**FI04457p (GCC185) in Drosophila melanogaster**

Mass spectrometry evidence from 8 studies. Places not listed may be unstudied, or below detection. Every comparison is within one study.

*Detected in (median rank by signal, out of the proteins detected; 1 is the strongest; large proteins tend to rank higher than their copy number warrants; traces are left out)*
S2R+ cells | no. 1000 of 4200 (1 study)
testis | no. 1400 of 5700 (1 study)
midgut | no. 910 of 1900 (2 studies, 600 to 1200)
prepupa | no. 3000 of 6900 (1 study)
larva | no. 3000 of 5100 (2 studies)

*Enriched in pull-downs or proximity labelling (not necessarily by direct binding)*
active TurboID-Rab2 Q65L vs inactive TurboID-Rab2 S20N — streptavidin pull-downs of biotinylated proteins from flies with pan-neuronal expression of TurboID-Rab2 — 7.7× (n=4)
MIM-Emerald pull-down vs yw control pull-down — anti-GFP pull-downs from salivary glands of third instar Drosophila melanogaster larvae — 4× (n=4)